**Interactors of BRCA1 I26A versus wild-type BRCA1 in etoposide-treated human MDA-MB-231 cells**

FLAG-tagged wild-type BRCA1 or the I26A variant was purified with anti-FLAG beads from MDA-MB-231 breast cancer cells exposed to etoposide, a topoisomerase II poison that creates DNA double-strand breaks. I26A alters the RING domain surface that binds E2 ubiquitin-conjugating enzymes, which inactivates BRCA1's ligase function. It is usually thought to leave the BARD1 heterodimer intact, but here BARD1 binding was reduced.

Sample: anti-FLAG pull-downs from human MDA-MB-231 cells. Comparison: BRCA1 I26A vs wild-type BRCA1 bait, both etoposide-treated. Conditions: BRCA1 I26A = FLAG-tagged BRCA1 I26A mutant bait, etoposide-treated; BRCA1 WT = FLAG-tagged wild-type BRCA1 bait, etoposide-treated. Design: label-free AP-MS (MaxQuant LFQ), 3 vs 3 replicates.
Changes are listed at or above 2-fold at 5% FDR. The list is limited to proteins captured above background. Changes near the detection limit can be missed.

Of 1141 proteins tested, 1 was higher and 6 lower in “BRCA1 I26A” than in “BRCA1 WT”.

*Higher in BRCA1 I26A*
symbol	description	fold change	replicates agreeing
HLA-C	HLA class I histocompatibility antigen, C alpha chain	2-fold	2/2

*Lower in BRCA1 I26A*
symbol	protein name	fold change	replicates agreeing
BARD1	BRCA1-associated RING domain protein 1	13-fold	3/3
MLH1	DNA mismatch repair protein Mlh1	6.4-fold	3/3

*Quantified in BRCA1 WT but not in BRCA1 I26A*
gene	protein name	replicates detected
BABAM2	BRISC and BRCA1-A complex member 2	3/3
UIMC1	BRCA1-A complex subunit RAP80	3/3
BRCC3	Lys-63-specific deubiquitinase BRCC36	3/3
ABRAXAS1	BRCA1-A complex subunit Abraxas 1	3/3

BRCA1-A complex subunits were not detected with the I26A bait, and BARD1 and MLH1 were about 13- and 6-fold lower. A twofold rise was seen in an HLA class I chain, a membrane protein with no evident link to BRCA1. Differences in how much bait was expressed or recovered could add to these drops.